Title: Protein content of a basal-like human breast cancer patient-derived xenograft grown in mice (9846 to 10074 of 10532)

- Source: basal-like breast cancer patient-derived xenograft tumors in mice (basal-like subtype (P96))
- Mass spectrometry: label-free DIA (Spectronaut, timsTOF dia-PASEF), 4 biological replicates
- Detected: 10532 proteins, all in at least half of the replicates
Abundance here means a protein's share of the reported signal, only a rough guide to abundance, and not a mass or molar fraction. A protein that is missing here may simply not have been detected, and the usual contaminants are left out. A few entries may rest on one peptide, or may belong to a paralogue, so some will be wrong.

Acetyl-CoA carboxylase 2 (Acacb) [E9Q4Z2] from Mus musculus: 0.87 ppm, seen in 3 of 4; GMP reductase 1 (Gmpr) [Q9DCZ1] from Mus musculus: 0.87 ppm, seen in 3 of 4; Neutral amino acid uniporter 4 (SLC36A4) [Q6YBV0] from Homo sapiens: 0.87 ppm; Protein MEMO1 (Memo1) [Q91VH6] from Mus musculus: 0.87 ppm; Partitioning defective 3 homolog B (Pard3b) [Q9CSB4] from Mus musculus: 0.86 ppm; Protein MAK16 homolog (Mak16) [Q8BGS0] from Mus musculus: 0.86 ppm, seen in 3 of 4; Apolipoprotein C-IV (Apoc4) [Q61268] from Mus musculus: 0.86 ppm; Sp110 nuclear body protein (SP110) [Q9HB58] from Homo sapiens: 0.86 ppm; 4'-phosphopantetheine phosphatase (Pank4) [Q80YV4] from Mus musculus: 0.86 ppm, seen in 3 of 4; tRNA (uracil-5-)-methyltransferase homolog B (TRMT2B) [Q96GJ1] from Homo sapiens: 0.86 ppm; B-cell CLL/lymphoma 9 protein (Bcl9) [Q9D219] from Mus musculus: 0.86 ppm, seen in 2 of 4; U11/U12 small nuclear ribonucleoprotein 35 kDa protein (SNRNP35) [Q16560] from Homo sapiens: 0.86 ppm; Factor VII-activating protease (Habp2) [Q8K0D2] from Mus musculus: 0.85 ppm; Versican core protein (VCAN) [P13611] from Homo sapiens: 0.85 ppm, seen in 2 of 4; Cleavage stimulation factor subunit 3 (Cstf3) [Q99LI7] from Mus musculus: 0.85 ppm; E3 ubiquitin-protein ligase listerin (Ltn1) [Q6A009] from Mus musculus: 0.84 ppm, seen in 3 of 4; Diphthine--ammonia ligase (Dph6) [Q9CQ28] from Mus musculus: 0.84 ppm; Zinc finger protein 440 (ZNF440) [Q8IYI8] from Homo sapiens: 0.84 ppm, seen in 3 of 4; Zinc finger protein 346 (Znf346) [Q9R0B7] from Mus musculus: 0.84 ppm, seen in 3 of 4; Poly(ADP-ribose) glycohydrolase (Parg) [O88622] from Mus musculus: 0.84 ppm, seen in 3 of 4; WD repeat domain phosphoinositide-interacting protein 1 (WIPI1) [Q5MNZ9] from Homo sapiens: 0.84 ppm; Metallothionein-2 (MT2A) [P02795] from Homo sapiens: 0.84 ppm; Deoxyguanosine kinase, mitochondrial (DGUOK) [Q16854] from Homo sapiens: 0.84 ppm; Zinc finger protein 679 (ZNF679) [Q8IYX0] from Homo sapiens: 0.84 ppm, seen in 3 of 4; Protein unc-119 homolog B (Unc119b) [Q8C4B4] from Mus musculus: 0.84 ppm; Egl nine homolog 1 (Egln1) [Q91YE3] from Mus musculus: 0.83 ppm; ADP-ribosylation factor-like protein 2-binding protein (Arl2bp) [Q9D385] from Mus musculus: 0.83 ppm.
Eukaryotic translation initiation factor 3 subunit I (Eif3i) [Q9QZD9] from Mus musculus: 0.83 ppm; Mitochondrial carrier homolog 2 (Mtch2) [Q791V5] from Mus musculus: 0.83 ppm; Cytoplasmic FMR1-interacting protein 2 (Cyfip2) [Q5SQX6] from Mus musculus: 0.83 ppm, seen in 3 of 4; MORF4 family associated protein 1 like 2 (MRFAP1L2) [B2RBV5] from Homo sapiens: 0.82 ppm; HIG1 domain family member 1A, mitochondrial (Higd1a) [Q9JLR9] from Mus musculus: 0.82 ppm; Mothers against decapentaplegic homolog 4 (Smad4) [P97471] from Mus musculus: 0.82 ppm; 17-beta-hydroxysteroid dehydrogenase type 2 (HSD17B2) [P37059] from Homo sapiens: 0.82 ppm; Dolichyl-diphosphooligosaccharide--protein glycosyltransferase subunit KCP2 (Krtcap2) [Q5RL79] from Mus musculus: 0.82 ppm; Peroxisomal biogenesis factor 19 (Pex19) [Q8VCI5] from Mus musculus: 0.82 ppm; Enoyl-[acyl-carrier-protein] reductase, mitochondrial (Mecr) [Q9DCS3] from Mus musculus: 0.82 ppm; 6-pyruvoyl tetrahydrobiopterin synthase (Pts) [Q9R1Z7] from Mus musculus: 0.82 ppm; Collagenase 3 (Mmp13) [P33435] from Mus musculus: 0.82 ppm, seen in 2 of 4; Caspase-9 (CASP9) [P55211] from Homo sapiens: 0.82 ppm; Methyl-CpG-binding domain protein 3 (Mbd3) [Q9Z2D8] from Mus musculus: 0.82 ppm; Kinesin-associated protein 3 (Kifap3) [P70188] from Mus musculus: 0.81 ppm, seen in 3 of 4; dCTP pyrophosphatase 1 (Dctpp1) [Q9QY93] from Mus musculus: 0.81 ppm; HAUS augmin-like complex subunit 5 (Haus5) [Q9D786] from Mus musculus: 0.81 ppm; Guanylate-binding protein 5 (Gbp5) [Q8CFB4] from Mus musculus: 0.81 ppm, seen in 3 of 4; Autophagy protein 5 (Atg5) [Q99J83] from Mus musculus: 0.81 ppm; Serine/threonine-protein kinase 4 (Stk4) [Q9JI11] from Mus musculus: 0.81 ppm; Zinc finger ZZ-type and EF-hand domain-containing protein 1 (Zzef1) [Q5SSH7] from Mus musculus: 0.81 ppm; Trafficking protein particle complex subunit 3 (Trappc3) [O55013] from Mus musculus: 0.81 ppm; XIAP-associated factor 1 (Xaf1) [Q5NBU8] from Mus musculus: 0.8 ppm; Torsin-1A-interacting protein 2, isoform IFRG15 (Tor1aip2) [Q9ER81] from Mus musculus: 0.8 ppm; Death-inducer obliterator 1 (Dido1) [Q8C9B9] from Mus musculus: 0.8 ppm; Putative heat shock protein HSP 90-alpha A5 (HSP90AA5P) [Q58FG0] from Homo sapiens: 0.8 ppm, seen in 2 of 4; Myeloid-derived growth factor (Mydgf) [Q9CPT4] from Mus musculus: 0.8 ppm.
Malignant T-cell-amplified sequence 2 (Mcts2) [Q9CQ21] from Mus musculus: 0.8 ppm, seen in 2 of 4; ProSAAS (PCSK1N) [Q9UHG2] from Homo sapiens: 0.8 ppm; Inactive serine protease PAMR1 (Pamr1) [Q8BU25] from Mus musculus: 0.8 ppm; SPRY domain-containing protein 3 (SPRYD3) [Q8NCJ5] from Homo sapiens: 0.79 ppm, seen in 2 of 4; Triacylglycerol hydrolase DDHD2 (Ddhd2) [Q80Y98] from Mus musculus: 0.79 ppm; FMR1-interacting protein NUFIP1 (NUFIP1) [Q9UHK0] from Homo sapiens: 0.79 ppm; Protein WWC2 (Wwc2) [Q6NXJ0] from Mus musculus: 0.79 ppm, seen in 2 of 4; Rab GTPase-binding effector protein 1 (Rabep1) [O35551] from Mus musculus: 0.79 ppm; Migration and invasion-inhibitory protein (MIIP) [Q5JXC2] from Homo sapiens: 0.79 ppm; Chromobox protein homolog 5 (Cbx5) [Q61686] from Mus musculus: 0.78 ppm, seen in 3 of 4; Succinate--CoA ligase [GDP-forming] subunit beta, mitochondrial (Suclg2) [Q9Z2I8] from Mus musculus: 0.78 ppm; Pleckstrin homology domain-containing family F member 2 (Plekhf2) [Q91WB4] from Mus musculus: 0.78 ppm; Receptor expression-enhancing protein 5 (Reep5) [Q60870] from Mus musculus: 0.78 ppm; Dual specificity protein phosphatase 22 (DUSP22) [Q9NRW4] from Homo sapiens: 0.78 ppm; E3 ubiquitin-protein ligase RNF13 (RNF13) [O43567] from Homo sapiens: 0.78 ppm, seen in 2 of 4; 2-methoxy-6-polyprenyl-1,4-benzoquinol methylase, mitochondrial (Coq5) [Q9CXI0] from Mus musculus: 0.78 ppm; Centrosomal protein of 89 kDa (CEP89) [Q96ST8] from Homo sapiens: 0.78 ppm; AP-5 complex subunit zeta-1 (AP5Z1) [O43299] from Homo sapiens: 0.77 ppm; DNA primase large subunit (Prim2) [P33610] from Mus musculus: 0.77 ppm, seen in 3 of 4; UPF0711 protein C18orf21 (C18orf21) [Q32NC0] from Homo sapiens: 0.77 ppm; CDP-diacylglycerol--glycerol-3-phosphate 3-phosphatidyltransferase, mitochondrial (Pgs1) [Q8BHF7] from Mus musculus: 0.77 ppm; Cytochrome P450 4X1 (CYP4X1) [Q8N118] from Homo sapiens: 0.77 ppm, seen in 2 of 4; Purine nucleoside phosphorylase LACC1 (LACC1) [Q8IV20] from Homo sapiens: 0.77 ppm; E3 ubiquitin-protein ligase ZFP91 (Zfp91) [Q62511] from Mus musculus: 0.77 ppm; Threonine aspartase 1 (TASP1) [Q9H6P5] from Homo sapiens: 0.77 ppm; Small integral membrane protein 13 (SMIM13) [P0DJ93] from Homo sapiens: 0.76 ppm, seen in 3 of 4; Secretion-regulating guanine nucleotide exchange factor (SERGEF) [Q9UGK8] from Homo sapiens: 0.76 ppm.
Octanoyl-[acyl-carrier-protein]:protein N-octanoyltransferase LIPT2, mitochondrial (LIPT2) [A6NK58] from Homo sapiens: 0.76 ppm; Cilia- and flagella-associated protein 184 (CFAP184) [Q2M329] from Homo sapiens: 0.76 ppm, seen in 2 of 4; Replication factor C subunit 1 (Rfc1) [P35601] from Mus musculus: 0.76 ppm; Large ribosomal subunit protein uL14m (Mrpl14) [Q9D1I6] from Mus musculus: 0.76 ppm; Zinc finger and BTB domain-containing protein 22 (ZBTB22) [O15209] from Homo sapiens: 0.76 ppm; Actin-binding LIM protein 1 (Ablim1) [Q8K4G5] from Mus musculus: 0.76 ppm; Zinc finger protein 594 (ZNF594) [Q96JF6] from Homo sapiens: 0.76 ppm, seen in 3 of 4; Caspase-12 (Casp12) [O08736] from Mus musculus: 0.76 ppm, seen in 3 of 4; AT-rich interactive domain-containing protein 5B (Arid5b) [Q8BM75] from Mus musculus: 0.76 ppm; Echinoderm microtubule-associated protein-like 1 (Eml1) [Q05BC3] from Mus musculus: 0.75 ppm, seen in 2 of 4; Sarcosine dehydrogenase, mitochondrial (Sardh) [Q99LB7] from Mus musculus: 0.75 ppm, seen in 3 of 4; Heterogeneous nuclear ribonucleoprotein D0 (Hnrnpd) [Q60668] from Mus musculus: 0.75 ppm; Ubiquitin carboxyl-terminal hydrolase 15 (Usp15) [Q8R5H1] from Mus musculus: 0.75 ppm, seen in 3 of 4; Transcription factor E2F6 (E2F6) [O75461] from Homo sapiens: 0.75 ppm; Histone-lysine N-methyltransferase Smyd1 (Smyd1) [P97443] from Mus musculus: 0.75 ppm; La-related protein 7 (Larp7) [Q05CL8] from Mus musculus: 0.75 ppm, seen in 3 of 4; Insulin-like growth factor-binding protein 3 receptor (TMEM219) [Q86XT9] from Homo sapiens: 0.75 ppm; Solute carrier family 12 member 2 (Slc12a2) [P55012] from Mus musculus: 0.75 ppm; p21-activated protein kinase-interacting protein 1 (Pak1ip1) [Q9DCE5] from Mus musculus: 0.75 ppm, seen in 3 of 4; Spartin (Spart) [Q8R1X6] from Mus musculus: 0.74 ppm; Glucocorticoid receptor (Nr3c1) [P06537] from Mus musculus: 0.74 ppm; Charged multivesicular body protein 2a (Chmp2a) [Q9DB34] from Mus musculus: 0.74 ppm, seen in 3 of 4; Ras-related protein Rab-38 (RAB38) [P57729] from Homo sapiens: 0.74 ppm, seen in 2 of 4; Unconventional myosin-Ie (Myo1e) [E9Q634] from Mus musculus: 0.74 ppm; Chromobox protein homolog 6 (CBX6) [O95503] from Homo sapiens: 0.74 ppm, seen in 3 of 4; Serum amyloid A-1 protein (SAA1/SAA2) [P0DJI8] from Homo sapiens: 0.74 ppm; Transducin beta-like protein 3 (Tbl3) [Q8C4J7] from Mus musculus: 0.74 ppm.
Protein phosphatase EYA2 (EYA2) [O00167] from Homo sapiens: 0.74 ppm; MRG/MORF4L-binding protein (Mrgbp) [Q9DAT2] from Mus musculus: 0.74 ppm, seen in 2 of 4; Regenerating islet-derived protein 3-beta (Reg3b) [P35230] from Mus musculus: 0.74 ppm; Ras-specific guanine nucleotide-releasing factor RalGPS2 (RALGPS2) [Q86X27] from Homo sapiens: 0.73 ppm, seen in 2 of 4; Copper-transporting ATPase 2 (ATP7B) [P35670] from Homo sapiens: 0.73 ppm, seen in 2 of 4; Serine/threonine-protein phosphatase 2A 55 kDa regulatory subunit B delta isoform (Ppp2r2d) [Q925E7] from Mus musculus: 0.73 ppm, seen in 3 of 4; Symplekin (Sympk) [Q80X82] from Mus musculus: 0.73 ppm; Obscurin (Obscn) [A2AAJ9] from Mus musculus: 0.73 ppm, seen in 2 of 4; Delta(14)-sterol reductase LBR (Lbr) [Q3U9G9] from Mus musculus: 0.73 ppm; V-type proton ATPase 16 kDa proteolipid subunit c (ATP6V0C) [P27449] from Homo sapiens: 0.73 ppm; Myosin light chain kinase 2, skeletal/cardiac muscle (Mylk2) [Q8VCR8] from Mus musculus: 0.72 ppm, seen in 3 of 4; Malonyl-CoA-acyl carrier protein transacylase, mitochondrial (Mcat) [Q8R3F5] from Mus musculus: 0.72 ppm, seen in 3 of 4; Maspardin (Spg21) [Q9CQC8] from Mus musculus: 0.72 ppm; Large ribosomal subunit protein uL16m (Mrpl16) [Q99N93] from Mus musculus: 0.72 ppm, seen in 3 of 4; Protein IMPACT (Impact) [O55091] from Mus musculus: 0.72 ppm; SUZ RNA-binding domain-containing (Szrd1) [Q6NXN1] from Mus musculus: 0.72 ppm; FYVE and coiled-coil domain-containing protein 1 (Fyco1) [Q8VDC1] from Mus musculus: 0.71 ppm; Ral guanine nucleotide dissociation stimulator-like 2 (Rgl2) [Q61193] from Mus musculus: 0.71 ppm; Taste receptor type 2 member 106 (Tas2r106) [Q7M724] from Mus musculus: 0.71 ppm, seen in 2 of 4; Proteasome subunit alpha type-2 (Psma2) [P49722] from Mus musculus: 0.71 ppm; Exportin-4 (Xpo4) [Q9ESJ0] from Mus musculus: 0.71 ppm; VPS9 domain-containing protein 1 (VPS9D1) [Q9Y2B5] from Homo sapiens: 0.71 ppm, seen in 2 of 4; Vacuolar protein sorting-associated protein 37B (Vps37b) [Q8R0J7] from Mus musculus: 0.71 ppm; PHD finger protein 11 (Phf11) [A6H5X4] from Mus musculus: 0.71 ppm; Aldehyde oxidase (AOX1) [Q06278] from Homo sapiens: 0.7 ppm, seen in 2 of 4; Tumor protein p53-inducible nuclear protein 1 (TP53INP1) [Q96A56] from Homo sapiens: 0.7 ppm, seen in 2 of 4; Synergin gamma (Synrg) [Q5SV85] from Mus musculus: 0.7 ppm.
Adapter molecule crk (Crk) [Q64010] from Mus musculus: 0.7 ppm; Required for excision 1-B domain-containing protein (REX1BD) [Q96EN9] from Homo sapiens: 0.7 ppm; Selenide, water dikinase 2 (Sephs2) [P97364] from Mus musculus: 0.7 ppm; Scm-like with four MBT domains protein 1 (SFMBT1) [Q9UHJ3] from Homo sapiens: 0.7 ppm; Lethal(2) giant larvae protein homolog 1 (Llgl1) [Q80Y17] from Mus musculus: 0.7 ppm, seen in 3 of 4; Serine palmitoyltransferase 1 (Sptlc1) [O35704] from Mus musculus: 0.7 ppm; V-type proton ATPase subunit H (Atp6v1h) [Q8BVE3] from Mus musculus: 0.7 ppm, seen in 2 of 4; Claspin (CLSPN) [Q9HAW4] from Homo sapiens: 0.7 ppm; Small ribosomal subunit protein mS27 (Mrps27) [Q8BK72] from Mus musculus: 0.7 ppm; Mitochondrial import inner membrane translocase subunit Tim10 B (Timm10b) [Q9WV96] from Mus musculus: 0.7 ppm, seen in 3 of 4; Cytotoxic granule associated RNA binding protein TIA1 (Tia1) [P52912] from Mus musculus: 0.7 ppm; Uncharacterized protein C1orf50 homolog (Q5EBG8) from Mus musculus: 0.7 ppm, seen in 3 of 4; Matrilin-4 (MATN4) [O95460] from Homo sapiens: 0.7 ppm; Diphthine methyl ester synthase (Dph5) [Q9CWQ0] from Mus musculus: 0.69 ppm; Sodium/hydrogen exchanger 1 (Slc9a1) [Q61165] from Mus musculus: 0.69 ppm; Importin subunit alpha-6 (KPNA5) [O15131] from Homo sapiens: 0.69 ppm; E3 ubiquitin-protein ligase HERC2 (Herc2) [Q4U2R1] from Mus musculus: 0.69 ppm, seen in 2 of 4; MICOS complex subunit MIC13 (Micos13) [Q8R404] from Mus musculus: 0.69 ppm, seen in 3 of 4; AT-rich interactive domain-containing protein 5B (ARID5B) [Q14865] from Homo sapiens: 0.69 ppm; BOS complex subunit NCLN (Ncln) [Q8VCM8] from Mus musculus: 0.68 ppm; Monocarboxylate transporter 11 (Slc16a11) [Q5NC32] from Mus musculus: 0.68 ppm; Ras-related GTP-binding protein B (RRAGB) [Q5VZM2] from Homo sapiens: 0.68 ppm; BAR/IMD domain-containing adapter protein 2 (Baiap2) [Q8BKX1] from Mus musculus: 0.68 ppm, seen in 3 of 4; Mediator of RNA polymerase II transcription subunit 1 (Med1) [Q925J9] from Mus musculus: 0.68 ppm, seen in 2 of 4; ATP-dependent RNA helicase DHX30 (Dhx30) [Q99PU8] from Mus musculus: 0.67 ppm; Putative WAS protein family homolog 4 (WASH4P) [A8MWX3] from Homo sapiens: 0.67 ppm, seen in 2 of 4; Protein Njmu-R1 (Q9CYI0) from Mus musculus: 0.67 ppm.
Lipid droplet-regulating VLDL assembly factor AUP1 (Aup1) [P70295] from Mus musculus: 0.67 ppm; Exosome complex component MTR3 (Exosc6) [Q8BTW3] from Mus musculus: 0.67 ppm; Vesicle transport protein USE1 (Use1) [Q9CQ56] from Mus musculus: 0.67 ppm; CCR4-NOT transcription complex subunit 3 (Cnot3) [Q8K0V4] from Mus musculus: 0.67 ppm; F-box only protein 6 (FBXO6) [Q9NRD1] from Homo sapiens: 0.67 ppm; Protein ELYS (Ahctf1) [Q8CJF7] from Mus musculus: 0.67 ppm; ERO1-like protein beta (Ero1b) [Q8R2E9] from Mus musculus: 0.66 ppm; Mitogen-activated protein kinase kinase kinase kinase 4 (Map4k4) [P97820] from Mus musculus: 0.66 ppm; X-box-binding protein 1 (XBP1) [P17861] from Homo sapiens: 0.66 ppm, seen in 3 of 4; 26S proteasome non-ATPase regulatory subunit 10 (Psmd10) [Q9Z2X2] from Mus musculus: 0.66 ppm; NF-kappa-B inhibitor-interacting Ras-like protein 2 (Nkiras2) [Q9CR56] from Mus musculus: 0.66 ppm; Napsin-A (Napsa) [O09043] from Mus musculus: 0.66 ppm; General transcription factor IIE subunit 2 (Gtf2e2) [Q9D902] from Mus musculus: 0.66 ppm, seen in 3 of 4; DNA fragmentation factor subunit alpha (Dffa) [O54786] from Mus musculus: 0.66 ppm, seen in 3 of 4; Histone PARylation factor 1 (Hpf1) [Q8CFE2] from Mus musculus: 0.65 ppm; Protein C10 (Grcc10) [O35127] from Mus musculus: 0.65 ppm, seen in 2 of 4; UDP-N-acetylglucosamine--peptide N-acetylglucosaminyltransferase 110 kDa subunit (Ogt) [Q8CGY8] from Mus musculus: 0.65 ppm, seen in 2 of 4; Zinc finger FYVE domain-containing protein 21 (Zfyve21) [Q8VCM3] from Mus musculus: 0.65 ppm, seen in 3 of 4; tRNA (adenine(58)-N(1))-methyltransferase non-catalytic subunit TRM6 (Trmt6) [Q8CE96] from Mus musculus: 0.65 ppm; Ras-related protein Rab-34 (Rab34) [Q64008] from Mus musculus: 0.65 ppm; Ethanolaminephosphotransferase 1 (Selenoi) [Q80TA1] from Mus musculus: 0.65 ppm; Adhesion G protein-coupled receptor F5 (Adgrf5) [G5E8Q8] from Mus musculus: 0.65 ppm; Leukocyte cell-derived chemotaxin-2 (LECT2) [O14960] from Homo sapiens: 0.65 ppm; E3 ubiquitin-protein ligase BRE1B (Rnf40) [Q3U319] from Mus musculus: 0.65 ppm, seen in 3 of 4; Cytochrome c oxidase assembly factor 8 (COA8) [Q96IL0] from Homo sapiens: 0.65 ppm; Ribosome biogenesis regulatory protein homolog (Rrs1) [Q9CYH6] from Mus musculus: 0.64 ppm, seen in 2 of 4; STAM-binding protein (Stambp) [Q9CQ26] from Mus musculus: 0.64 ppm.
Pescadillo homolog (Pes1) [Q9EQ61] from Mus musculus: 0.64 ppm, seen in 2 of 4; Monocyte differentiation antigen CD14 (CD14) [P08571] from Homo sapiens: 0.64 ppm; Unconventional myosin-IXa (Myo9a) [Q8C170] from Mus musculus: 0.63 ppm; Sickle tail protein (Skt) [A2AQ25] from Mus musculus: 0.63 ppm, seen in 3 of 4; Polyadenylate-binding protein 5 (PABPC5) [Q96DU9] from Homo sapiens: 0.63 ppm, seen in 2 of 4; E3 ubiquitin-protein ligase SHPRH (Shprh) [Q7TPQ3] from Mus musculus: 0.63 ppm, seen in 3 of 4; Ankyrin-2 (Ank2) [Q8C8R3] from Mus musculus: 0.62 ppm; Cordon-bleu protein-like 1 (Cobll1) [Q3UMF0] from Mus musculus: 0.62 ppm; Rho guanine nucleotide exchange factor 38 (ARHGEF38) [Q9NXL2] from Homo sapiens: 0.62 ppm, seen in 3 of 4; sn-1-specific diacylglycerol lipase ABHD11 (Abhd11) [Q8K4F5] from Mus musculus: 0.61 ppm; Tetratricopeptide repeat protein 33 (Ttc33) [Q9D6K7] from Mus musculus: 0.61 ppm, seen in 3 of 4; 8-oxo-dGDP phosphatase NUDT18 (NUDT18) [Q6ZVK8] from Homo sapiens: 0.61 ppm; Kelch domain-containing protein 7A (KLHDC7A) [Q5VTJ3] from Homo sapiens: 0.6 ppm; V-type proton ATPase subunit d 2 (ATP6V0D2) [Q8N8Y2] from Homo sapiens: 0.6 ppm; Cell division cycle-associated protein 7 (CDCA7) [Q9BWT1] from Homo sapiens: 0.6 ppm; Nucleoporin NUP188 (Nup188) [Q6ZQH8] from Mus musculus: 0.6 ppm, seen in 3 of 4; Paladin (PALD1) [Q9ULE6] from Homo sapiens: 0.6 ppm; tRNA (guanine-N(7)-)-methyltransferase (Mettl1) [Q9Z120] from Mus musculus: 0.6 ppm, seen in 3 of 4; DnaJ homolog subfamily C member 9 (Dnajc9) [Q91WN1] from Mus musculus: 0.6 ppm, seen in 3 of 4; Golgin subfamily A member 5 (Golga5) [Q9QYE6] from Mus musculus: 0.6 ppm; 3'-5' exoribonuclease HELZ2 (Helz2) [E9QAM5] from Mus musculus: 0.6 ppm, seen in 3 of 4; Small muscular protein (Smpx) [Q9DC77] from Mus musculus: 0.6 ppm; Phosphoserine phosphatase (Psph) [Q99LS3] from Mus musculus: 0.6 ppm; Phosphoglycerate mutase 2 (PGAM2) [P15259] from Homo sapiens: 0.6 ppm, seen in 2 of 4; G1/S-specific cyclin-E1 (CCNE1) [P24864] from Homo sapiens: 0.59 ppm; Galectin-12 (LGALS12) [Q96DT0] from Homo sapiens: 0.59 ppm; Schlafen family member 5 (SLFN5) [Q08AF3] from Homo sapiens: 0.59 ppm, seen in 3 of 4.
RNA-binding protein 10 (Rbm10) [Q99KG3] from Mus musculus: 0.59 ppm, seen in 2 of 4; Dual specificity mitogen-activated protein kinase kinase 4 (Map2k4) [P47809] from Mus musculus: 0.59 ppm, seen in 2 of 4; Transcription elongation regulator 1 (Tcerg1) [Q8CGF7] from Mus musculus: 0.59 ppm; AarF domain-containing protein kinase 1 (Adck1) [Q9D0L4] from Mus musculus: 0.59 ppm, seen in 3 of 4; DNA-directed RNA polymerase, mitochondrial (Polrmt) [Q8BKF1] from Mus musculus: 0.59 ppm; Coiled-coil domain-containing protein 91 (Ccdc91) [Q9D8L5] from Mus musculus: 0.58 ppm; Mitotic spindle assembly checkpoint protein MAD2A (Mad2l1) [Q9Z1B5] from Mus musculus: 0.58 ppm; Integrin alpha-10 (ITGA10) [O75578] from Homo sapiens: 0.58 ppm; Sphingosine kinase 1 (Sphk1) [Q8CI15] from Mus musculus: 0.58 ppm; TOX high mobility group box family member 4 (Tox4) [Q8BU11] from Mus musculus: 0.58 ppm; Zinc finger CCCH domain-containing protein 4 (Zc3h4) [Q6ZPZ3] from Mus musculus: 0.58 ppm, seen in 3 of 4; TRPM8 channel-associated factor 2 (Tcaf2) [Q921K8] from Mus musculus: 0.58 ppm; Centromere protein O (CENPO) [Q9BU64] from Homo sapiens: 0.58 ppm, seen in 3 of 4.